# Acetolactate synthase small subunit (ZMO1140) in Zymomonas mobilis

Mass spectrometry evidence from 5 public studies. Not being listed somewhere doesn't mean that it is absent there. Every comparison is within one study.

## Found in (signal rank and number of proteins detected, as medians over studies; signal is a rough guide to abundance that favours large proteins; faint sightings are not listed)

* cultured cells	no. 410 of 1500 (5 studies, 240 to 680)

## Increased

* minimal vs rich medium, anaerobic, growth phase [Zymomonas mobilis ZM4 cells grown in minimal medium with glucose vs Zymomonas mobilis ZM4 cells grown in rich medium with glucose]: 2.7-fold (n=3)
* minimal vs rich medium, anaerobic, stationary phase [Zymomonas mobilis ZM4 cells grown in minimal medium with glucose vs Zymomonas mobilis ZM4 cells grown in rich medium with glucose]: 3-fold (n=3)
* 100% hydrolysate vs minimal medium [Zymomonas mobilis ZM4 cultures grown anaerobically]: 1.9-fold (n=3)

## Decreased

* cellobiose-adapted growth vs glucose growth [cell pellets of Zymomonas mobilis ZM4 expressing Caulobacter crescentus glycosyl hydrolase GH3]: 2.5-fold (n=3)
* cellobiose-adapted growth vs glucose growth [extracellular fraction (culture supernatant) of Zymomonas mobilis ZM4 expressing Caulobacter crescentus glycosyl hydrolase GH3]: 2.3-fold (n=3)
* 0.8 M ethanol vs untreated minimal medium [Zymomonas mobilis ZM4 cultures grown anaerobically]: 1.6-fold (n=3)
* 0.15 M isobutanol vs untreated minimal medium [Zymomonas mobilis ZM4 cultures grown anaerobically]: 2-fold (n=4)